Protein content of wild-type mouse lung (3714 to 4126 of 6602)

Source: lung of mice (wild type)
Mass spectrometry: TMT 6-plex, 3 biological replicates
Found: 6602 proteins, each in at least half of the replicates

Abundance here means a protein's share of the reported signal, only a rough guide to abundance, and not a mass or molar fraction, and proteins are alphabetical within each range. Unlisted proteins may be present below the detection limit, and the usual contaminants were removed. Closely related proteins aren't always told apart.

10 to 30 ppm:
gene	description
Abcc1	Multidrug resistance-associated protein 1
Abi3	ABI gene family member 3
Acot8	Acyl-coenzyme A thioesterase 8
Acp2	Lysosomal acid phosphatase
Acss3	Acyl-CoA synthetase short-chain family member 3, mitochondrial
Adam9	Disintegrin and metalloproteinase domain-containing protein 9
Adar	Double-stranded RNA-specific adenosine deaminase
Add3	Gamma-adducin
Aebp1	Adipocyte enhancer-binding protein 1
Ag2	Uncharacterized protein C11orf96 homolog
Agap3	Arf-GAP with GTPase, ANK repeat and PH domain-containing protein 3
Agpat2	1-acyl-sn-glycerol-3-phosphate acyltransferase beta
Akr1b7	Aldo-keto reductase family 1 member B7
Akt3	RAC-gamma serine/threonine-protein kinase
Alkbh5	RNA demethylase ALKBH5
Amfr	E3 ubiquitin-protein ligase AMFR
Ampd2	AMP deaminase 2
Angpt2	Angiopoietin-2
Ankle2	Ankyrin repeat and LEM domain-containing protein 2
Ankmy2	Ankyrin repeat and MYND domain-containing protein 2
Antxr1	Anthrax toxin receptor 1
Apbb2	Amyloid beta precursor protein binding family B member 2
Apoc1	Apolipoprotein C-I
Arfgef3	Brefeldin A-inhibited guanine nucleotide-exchange protein 3
Arhgap21	Rho GTPase-activating protein 21
Arhgef1	Rho guanine nucleotide exchange factor 1
Arhgef28	Rho guanine nucleotide exchange factor 28
Arhgef5	Rho guanine nucleotide exchange factor 5
Arid2	AT-rich interactive domain-containing protein 2
Arid4b	AT-rich interactive domain-containing protein 4B
Arrdc1	Arrestin domain-containing protein 1
Ascc1	Activating signal cointegrator 1 complex subunit 1
Atp11c	Phospholipid-transporting ATPase 11C
Atp2a2	Sarcoplasmic/endoplasmic reticulum calcium ATPase 2
Atp7b	Copper-transporting ATPase 2
B3glct	Beta-1,3-glucosyltransferase
B4galt1	Beta-1,4-galactosyltransferase 1
Bcas2	Pre-mRNA-splicing factor SPF27
Bcl2l13	Bcl-2-like protein 13
Bcr	Breakpoint cluster region protein
Bet1l	BET1-like protein
Bola1	BolA-like protein 1
Brat1	Integrator complex assembly factor BRAT1
Brd2	Bromodomain-containing protein 2
Brd7	Bromodomain-containing protein 7
Btd	Biotinidase
Calcoco1	Calcium-binding and coiled-coil domain-containing protein 1
Camk2g	Calcium/calmodulin-dependent protein kinase type II subunit gamma
Cap2	Adenylyl cyclase-associated protein 2
Capn5	Calpain-5
Cass4	Cas scaffolding protein family member 4
Ccdc102a	Coiled-coil domain-containing protein 102A
Ccdc134	Coiled-coil domain-containing protein 134
Ccdc50	Coiled-coil domain-containing protein 50
Ccdc88a	Girdin
Cd180	CD180 antigen
Cd40	Tumor necrosis factor receptor superfamily member 5
Cdc40	Pre-mRNA-processing factor 17
Cdk5	Cyclin-dependent kinase 5
Cdk9	Cyclin-dependent kinase 9
Cers6	Ceramide synthase 6
Cfap251	Cilia- and flagella-associated protein 251
Cfd	Complement factor D
Ciao2b	Cytosolic iron-sulfur assembly component 2B
Clcn4	H(+)/Cl(-) exchange transporter 4
Cldnd1	Claudin domain-containing protein 1
Clec10a	C-type lectin domain family 10 member A
Cln5	Bis(monoacylglycero)phosphate synthase CLN5
Cobl	Protein cordon-bleu
Cog1	Conserved oligomeric Golgi complex subunit 1
Cog2	Conserved oligomeric Golgi complex subunit 2
Col4a1	Collagen alpha-1(IV) chain
Commd8	COMM domain-containing protein 8
Cpt1b	Carnitine O-palmitoyltransferase 1, muscle isoform
Crbn	Protein cereblon
Csgalnact2	Chondroitin sulfate N-acetylgalactosaminyltransferase 2
Cstf1	Cleavage stimulation factor subunit 1
Ctsl	Procathepsin L
Cul4b	Cullin-4B
Cyp2a4	Cytochrome P450 2A4
Daglb	Diacylglycerol lipase-beta
Dbr1	Lariat debranching enzyme
Dcaf11	DDB1- and CUL4-associated factor 11
Ddx56	Probable ATP-dependent RNA helicase DDX56
Def6	Differentially expressed in FDCP 6
Dennd2b	DENN domain-containing protein 2B
Dgka	Diacylglycerol kinase alpha
Dhrs3	Short-chain dehydrogenase/reductase 3
Diablo	Diablo IAP-binding mitochondrial protein
Dlg3	Disks large homolog 3
Dnaaf10	Dynein axonemal assembly factor 10
Dnajc1	DnaJ homolog subfamily C member 1
Dock5	Dedicator of cytokinesis protein 5
Dock9	Dedicator of cytokinesis protein 9
Dok1	Docking protein 1
Dtd1	D-aminoacyl-tRNA deacylase 1
Ear1	Eosinophil cationic protein 1
Edc3	Enhancer of mRNA-decapping protein 3
Eeig2	EEIG family member 2
Egflam	Pikachurin
Ehhadh	Peroxisomal bifunctional enzyme
Eif1a	Eukaryotic translation initiation factor 1A
Eif4enif1	Eukaryotic translation initiation factor 4E transporter
Elavl3	ELAV-like protein 3
Elk3	ETS domain-containing protein Elk-3
Eloa	Elongin-A
Emc6	ER membrane protein complex subunit 6
Emilin1	EMILIN-1
Endog	Endonuclease G, mitochondrial
Engase	Cytosolic endo-beta-N-acetylglucosaminidase
Eno2	Gamma-enolase
Enpp3	Ectonucleotide pyrophosphatase/phosphodiesterase family member 3
Entpd5	Ectonucleoside triphosphate diphosphohydrolase 5
Epb42	Protein 4.2
Epcam	Epithelial cell adhesion molecule
Ercc4	DNA repair endonuclease XPF
Ergic2	Endoplasmic reticulum-Golgi intermediate compartment protein 2
Evi5	Ecotropic viral integration site 5 protein
Exoc6	Exocyst complex component 6
Exosc2	Exosome complex component RRP4
Exosc8	Exosome complex component RRP43
Fadd	FAS-associated death domain protein
Fads2	Acyl-CoA 6-desaturase
Fads3	Fatty acid desaturase 3
Fam20b	Glycosaminoglycan xylosylkinase
Fam98a	Protein FAM98A
Fbxo30	F-box only protein 30
Fcgr2	Low affinity immunoglobulin gamma Fc region receptor II
Fip1l1	Pre-mRNA 3'-end-processing factor FIP1
Flt1	Vascular endothelial growth factor receptor 1
Fndc3b	Fibronectin type III domain-containing protein 3B
Foxk1	Forkhead box protein K1
Frmd4a	FERM domain-containing protein 4A
Fxr2	RNA-binding protein FXR2
Gab2	GRB2-associated-binding protein 2
Ganab	Neutral alpha-glucosidase AB
Gca	Grancalcin
Gfer	FAD-linked sulfhydryl oxidase ALR
Gigyf1	GRB10-interacting GYF protein 1
Gipc3	PDZ domain-containing protein GIPC3
Gls	Glutaminase kidney isoform, mitochondrial
Gnai1	Guanine nucleotide-binding protein G(i) subunit alpha-1
Golph3l	Golgi phosphoprotein 3-like
Grsf1	G-rich sequence factor 1
Gtf2b	Transcription initiation factor IIB
Gtf2f1	General transcription factor IIF subunit 1
H2bc26	Histone H2B type 3-B
H2bc4	Histone H2B type 1-C/E/G
Hars2	Histidine--tRNA ligase, mitochondrial
Hdac5	Histone deacetylase 5
Hdac6	Protein deacetylase HDAC6
Hddc2	5'-deoxynucleotidase HDDC2
Hfe	Hereditary hemochromatosis protein homolog
Hist2h2aa1	Histone H2A type 2-A
Hnrnpdl	Heterogeneous nuclear ribonucleoprotein D-like
Hspa4l	Heat shock 70 kDa protein 4L
Ifitm2	Interferon-induced transmembrane protein 2
Ifngr1	Interferon gamma receptor 1
Inhca	Inhibitor of carbonic anhydrase
Ints14	Integrator complex subunit 14
Ints7	Integrator complex subunit 7
Ints9	Integrator complex subunit 9
Irak4	Interleukin-1 receptor-associated kinase 4
Irf9	Interferon regulatory factor 9
Isca1	Iron-sulfur cluster assembly 1 homolog, mitochondrial
Isca2	Iron-sulfur cluster assembly 2 homolog, mitochondrial
Itgax	Integrin alpha-X
Itpka	Inositol-trisphosphate 3-kinase A
Jpt1	Jupiter microtubule associated homolog 1
Kbtbd11	Kelch repeat and BTB domain-containing protein 11
Keap1	Kelch-like ECH-associated protein 1
Kpna2	Importin subunit alpha-1
Lamtor1	Ragulator complex protein LAMTOR1
Lamtor5	Ragulator complex protein LAMTOR5
Las1l	Ribosomal biogenesis protein LAS1L
Lig1	DNA ligase 1
Lman2l	VIP36-like protein
Lnpk	Endoplasmic reticulum junction formation protein lunapark
Lonp2	Lon protease homolog 2, peroxisomal
Lrch3	DISP complex protein LRCH3
Lrrc40	Leucine-rich repeat-containing protein 40
Lrrk1	Leucine-rich repeat serine/threonine-protein kinase 1
Lsm12	Protein LSM12
Lsm7	U6 snRNA-associated Sm-like protein LSm7
Lss	Lanosterol synthase
Ly75	Lymphocyte antigen 75
Mad1l1	Mitotic spindle assembly checkpoint protein MAD1
Mafk	Transcription factor MafK
Man1a2	Mannosyl-oligosaccharide 1,2-alpha-mannosidase IB
Map1a	Microtubule-associated protein 1A
Map2k6	Dual specificity mitogen-activated protein kinase kinase 6
Map3k3	Mitogen-activated protein kinase kinase kinase 3
Map6	Microtubule-associated protein 6
Mapk8ip3	C-Jun-amino-terminal kinase-interacting protein 3
Marcksl1	MARCKS-related protein
Mdc1	Mediator of DNA damage checkpoint protein 1
Med16	Mediator of RNA polymerase II transcription subunit 16
Men1	Menin
Micu1	Calcium uptake protein 1, mitochondrial
Mmp2	72 kDa type IV collagenase
Mmrn2	Multimerin-2
Mpdu1	Mannose-P-dolichol utilization defect 1 protein
Mpeg1	Macrophage-expressed gene 1 protein
Mrpl1	Large ribosomal subunit protein uL1m
Mrpl12	Large ribosomal subunit protein bL12m
Mrps16	Small ribosomal subunit protein bS16m
Mrps17	Small ribosomal subunit protein uS17m
Mrps26	Small ribosomal subunit protein mS26
Mrps31	Small ribosomal subunit protein mS31
Mrto4	mRNA turnover protein 4 homolog
Msmo1	Methylsterol monooxygenase 1
Mtcl2	Microtubule cross-linking factor 2
Mthfr	Methylenetetrahydrofolate reductase (NADPH)
Mtss1	Protein MTSS 1
Myl4	Myosin light chain 4
Myo1g	Unconventional myosin-Ig
Nadk	NAD kinase
Nadk2	NAD kinase 2, mitochondrial
Nbea	Neurobeachin
Nckipsd	NCK-interacting protein with SH3 domain
Ndufb2	NADH dehydrogenase [ubiquinone] 1 beta subcomplex subunit 2, mitochondrial
Ndufb6	NADH dehydrogenase [ubiquinone] 1 beta subcomplex subunit 6
Nenf	Neudesin
Nfatc1	Nuclear factor of activated T-cells, cytoplasmic 1
Nfic	Nuclear factor 1 C-type
Nkiras2	NF-kappa-B inhibitor-interacting Ras-like protein 2
Nme5	Nucleoside diphosphate kinase homolog 5
Nova1	RNA-binding protein Nova-1
Npr1	Atrial natriuretic peptide receptor 1
Ntpcr	Cancer-related nucleoside-triphosphatase homolog
Nubp2	Cytosolic Fe-S cluster assembly factor NUBP2
Nudcd2	NudC domain-containing protein 2
Nudcd3	NudC domain-containing protein 3
Nudt12	NAD-capped RNA hydrolase NUDT12
Nup88	Nuclear pore complex protein Nup88
Nvl	Nuclear valosin-containing protein-like
Obsl1	Obscurin-like protein 1
Olfml3	Olfactomedin-like protein 3
Osbpl5	Oxysterol-binding protein-related protein 5
Ostc	Oligosaccharyltransferase complex subunit OSTC
P2rx7	P2X purinoceptor 7
Pakap	PALM2-AKAP2 fusion protein
Paox	Peroxisomal N(1)-acetyl-spermine/spermidine oxidase
Pbxip1	Pre-B-cell leukemia transcription factor-interacting protein 1
Pcbp2	Poly(rC)-binding protein 2
Pcnt	Pericentrin
Pde6d	Retinal rod rhodopsin-sensitive cGMP 3',5'-cyclic phosphodiesterase subunit delta
Pdlim4	PDZ and LIM domain protein 4
Pex11b	Peroxisomal membrane protein 11B
Phax	Phosphorylated adapter RNA export protein
Phka1	Phosphorylase b kinase regulatory subunit alpha, skeletal muscle isoform
Pick1	PRKCA-binding protein
Pin4	Peptidyl-prolyl cis-trans isomerase NIMA-interacting 4
Pla2g15	Lysosomal phospholipase A and acyltransferase
Pla2g4a	Cytosolic phospholipase A2
Plp2	Proteolipid protein 2
Pnpo	Pyridoxine-5'-phosphate oxidase
Pof1b	Protein POF1B
Polr2i	DNA-directed RNA polymerase II subunit RPB9
Ppil2	RING-type E3 ubiquitin-protein ligase PPIL2
Prkaa2	5'-AMP-activated protein kinase catalytic subunit alpha-2
Prkaca	cAMP-dependent protein kinase catalytic subunit alpha
Prom1	Prominin-1
Prorsd1	Prolyl-tRNA synthetase associated domain-containing protein 1
Prp4k	Serine/threonine-protein kinase PRP4 homolog
Prpf38a	Pre-mRNA-splicing factor 38A
Prrc2b	Protein PRRC2B
Psmg2	Proteasome assembly chaperone 2
Psph	Phosphoserine phosphatase
Ptpn14	Tyrosine-protein phosphatase non-receptor type 14
Ptpre	Receptor-type tyrosine-protein phosphatase epsilon
Ptprj	Receptor-type tyrosine-protein phosphatase eta
Q3UPC7	Uncharacterized protein KIAA0825 homolog
Rab24	Ras-related protein Rab-24
Rab34	Ras-related protein Rab-34
Rab3d	Ras-related protein Rab-3D
Rab43	Ras-related protein Rab-43
Rabgap1l	Rab GTPase-activating protein 1-like
Rabl3	Rab-like protein 3
Rac3	Ras-related C3 botulinum toxin substrate 3
Ranbp9	Ran-binding protein 9
Rap1gap	Rap1 GTPase-activating protein 1
Rb1cc1	RB1-inducible coiled-coil protein 1
Rbbp5	Retinoblastoma-binding protein 5
Rbck1	RanBP-type and C3HC4-type zinc finger-containing protein 1
Rbm15	RNA-binding protein 15
Rbm19	Probable RNA-binding protein 19
Rbm47	RNA-binding protein 47
Rbms2	RNA-binding motif, single-stranded-interacting protein 2
Rbms3	RNA-binding motif, single-stranded-interacting protein 3
Rbmx	RNA-binding motif protein, X chromosome
Rbsn	Rabenosyn-5
Rdh10	Retinol dehydrogenase 10
Reep3	Receptor expression-enhancing protein 3
Retnla	Resistin-like alpha
Rfc5	Replication factor C subunit 5
Rgcc	Regulator of cell cycle RGCC
Riok1	Serine/threonine-protein kinase RIO1
Riox2	Ribosomal oxygenase 2
Rnase4	Ribonuclease 4
RO60	RNA-binding protein Ro60
Rpl22l1	Ribosomal protein eL22-like 1
Rprd2	Regulation of nuclear pre-mRNA domain-containing protein 2
Rps27l	Small ribosomal subunit protein eS27-like
Rragc	Ras-related GTP-binding protein C
Rsl1d1	Ribosomal L1 domain-containing protein 1
Rsrc1	Serine/Arginine-related protein 53
Scarf1	Scavenger receptor class F member 1
Scarf2	Scavenger receptor class F member 2
Sdr39u1	Epimerase family protein SDR39U1
Sec22a	Vesicle-trafficking protein SEC22a
Selenoo	Protein adenylyltransferase SelO, mitochondrial
Sephs2	Selenide, water dikinase 2
Septin1	Septin-1
Serpind1	Heparin cofactor 2
Setd2	Histone-lysine N-methyltransferase SETD2
Sgcb	Beta-sarcoglycan
Sh3d19	SH3 domain-containing protein 19
She	SH2 domain-containing adapter protein E
Sigmar1	Sigma non-opioid intracellular receptor 1
Sik3	Serine/threonine-protein kinase SIK3
Sipa1l1	Signal-induced proliferation-associated 1-like protein 1
Sirt5	NAD-dependent protein deacylase sirtuin-5, mitochondrial
Skap1	Src kinase-associated phosphoprotein 1
Slain2	SLAIN motif-containing protein 2
Slc1a4	Neutral amino acid transporter A
Slc25a51	Mitochondrial nicotinamide adenine dinucleotide transporter SLC25A51
Slu7	Pre-mRNA-splicing factor SLU7
Smad2	Mothers against decapentaplegic homolog 2
Smad3	Mothers against decapentaplegic homolog 3
Smpd1	Sphingomyelin phosphodiesterase
Snapin	SNARE-associated protein Snapin
Sncg	Gamma-synuclein
Snrk	SNF-related serine/threonine-protein kinase
Spg21	Maspardin
Sphk2	Sphingosine kinase 2
Sqstm1	Sequestosome-1
Srbd1	S1 RNA-binding domain-containing protein 1
Srpk1	SRSF protein kinase 1
Srpk2	SRSF protein kinase 2
Ssh3	Protein phosphatase Slingshot homolog 3
Ssr2	Translocon-associated protein subunit beta
Stmn1	Stathmin
Stx17	Syntaxin-17
Stx5	Syntaxin-5
Sugp1	SURP and G-patch domain-containing protein 1
Tamalin	General receptor for phosphoinositides 1-associated scaffold protein
Tamm41	Phosphatidate cytidylyltransferase, mitochondrial
Taok1	Serine/threonine-protein kinase TAO1
Tapt1	Transmembrane anterior posterior transformation protein 1
Tasor	Protein TASOR
Tbc1d1	TBC1 domain family member 1
Tbc1d17	TBC1 domain family member 17
Tbc1d2	TBC1 domain family member 2A
Tbc1d22a	TBC1 domain family member 22A
Tfip11	Tuftelin-interacting protein 11
Thtpa	Thiamine-triphosphatase
Timm9	Mitochondrial import inner membrane translocase subunit Tim9
Timmdc1	Complex I assembly factor TIMMDC1, mitochondrial
Tlr3	Toll-like receptor 3
Tmem106b	Transmembrane protein 106B
Tmem109	Voltage-gated monoatomic cation channel TMEM109
Tmem209	Transmembrane protein 209
Tmem63b	Mechanosensitive cation channel TMEM63B
Tmem87a	Transmembrane protein 87A
Tmod2	Tropomodulin-2
Tnfaip8l2	Tumor necrosis factor alpha-induced protein 8-like protein 2
Tnik	Traf2 and NCK-interacting protein kinase
Tnni2	Troponin I, fast skeletal muscle
Tor1a	Torsin-1A
Tor3a	Torsin-3A
Tp53bp1	TP53-binding protein 1
Tpk1	Thiamine pyrophosphokinase 1
Tprkb	EKC/KEOPS complex subunit Tprkb
Traf7	E3 ubiquitin-protein ligase TRAF7
Trim65	E3 ubiquitin-protein ligase TRIM65
Trmt1l	tRNA (guanine(27)-N(2))-dimethyltransferase
Trmt2a	tRNA (uracil-5-)-methyltransferase homolog A
Tsc22d3	TSC22 domain family protein 3
Tspan18	Tetraspanin-18
Ttc9c	Tetratricopeptide repeat protein 9C
Ttn	Titin
Tuba1c	Tubulin alpha-1C chain
Tubb1	Tubulin beta-1 chain
Txlng	Gamma-taxilin
Tyk2	Non-receptor tyrosine-protein kinase TYK2
Ube2b	Ubiquitin-conjugating enzyme E2 B
Ube2d1	Ubiquitin-conjugating enzyme E2 D1
Ube2f	NEDD8-conjugating enzyme UBE2F
Ube2r2	Ubiquitin-conjugating enzyme E2 R2
Ubl7	Ubiquitin-like protein 7
Ugt1a7	UDP-glucuronosyltransferase 1A7
Vamp5	Vesicle-associated membrane protein 5
Vkorc1	Vitamin K epoxide reductase complex subunit 1
Vps37b	Vacuolar protein sorting-associated protein 37B
Vps39	Vam6/Vps39-like protein
Vps41	Vacuolar protein sorting-associated protein 41 homolog
Vps51	Vacuolar protein sorting-associated protein 51 homolog
Wars2	Tryptophan--tRNA ligase, mitochondrial
Was	Actin nucleation-promoting factor WAS
Washc3	WASH complex subunit 3
Wdr45	WD repeat domain phosphoinositide-interacting protein 4
Wdr7	WD repeat-containing protein 7
Wdr81	WD repeat-containing protein 81
Wtap	Pre-mRNA-splicing regulator WTAP
Xaf1	XIAP-associated factor 1
Xpo4	Exportin-4
Ythdf2	YTH domain-containing family protein 2
Zdhhc20	Palmitoyltransferase ZDHHC20
Zdhhc3	Palmitoyltransferase ZDHHC3
Znf148	Zinc finger protein 148
Znf622	Cytoplasmic 60S subunit biogenesis factor ZNF622
Znf638	Zinc finger protein 638